# Proximity partners of human ZNF282 with and without its DUF3669 domain, TurboID in HEK293T cells

ZNF282 is a KRAB zinc-finger transcription factor that carries a DUF3669 domain, which arose from a co-opted fragment of the LINE-1 ORF1 protein. Like its ancestor, this domain promotes trimerization and the formation of nuclear condensates. Full-length ZNF282 and a version lacking DUF3669 were each fused to the TurboID biotin ligase and expressed in HEK293T cells. A brief biotin pulse then labelled nearby proteins, which were captured on streptavidin and compared between the two constructs.

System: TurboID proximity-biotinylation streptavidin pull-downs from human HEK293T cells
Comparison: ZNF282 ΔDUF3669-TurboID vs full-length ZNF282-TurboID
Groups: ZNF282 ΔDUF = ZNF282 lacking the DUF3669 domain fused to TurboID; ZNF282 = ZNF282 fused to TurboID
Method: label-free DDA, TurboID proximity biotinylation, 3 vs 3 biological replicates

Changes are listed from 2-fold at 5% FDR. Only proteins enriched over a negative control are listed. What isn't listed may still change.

Of 3253 proteins compared, 4 were higher and 9 lower in “ZNF282 ΔDUF” than in “ZNF282”.

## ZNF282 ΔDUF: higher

| symbol | protein | fold |
| --- | --- | --- |
| SART3 | Spliceosome associated factor 3, U4/U6 recycling protein | 3.2x |
| CCAR2 | Cell cycle and apoptosis regulator protein 2 | 3x |
| CCT8 | T-complex protein 1 subunit theta | 2.6x |
| TRIM28 | Transcription intermediary factor 1-beta | 2.1x |

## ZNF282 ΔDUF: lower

| gene | name | fold |
| --- | --- | --- |
| TDRD3 | Tudor domain-containing protein 3 | 6.3x |
| ZCCHC12 | Zinc finger CCHC domain-containing protein 12 | 4.7x |
| TNRC6A | Trinucleotide repeat-containing gene 6A protein | 3.2x |
| PIAS4 | E3 SUMO-protein ligase PIAS4 | 3.2x |
| KIAA1671 | Uncharacterized protein KIAA1671 | 2.5x |
| DEPDC7 | DEP domain-containing protein 7 | 2.5x |
| NUP214 | Nuclear pore complex protein Nup214 | 2.2x |
| TOP3B | DNA topoisomerase 3-beta-1 | 2.2x |
| UBAP2 | Ubiquitin-associated protein 2 | 2.1x |

Without DUF3669, ZNF282 labels less TNRC6A, UBAP2 and the TDRD3–TOP3B pair, which are RNA-silencing and RNA-granule proteins, fitting the domain's role in ribonucleoprotein-like condensates. The KRAB-binding corepressor TRIM28 is labelled more by the truncated protein. Both sides are tagged baits, so some differences may also reflect how much of each construct was expressed.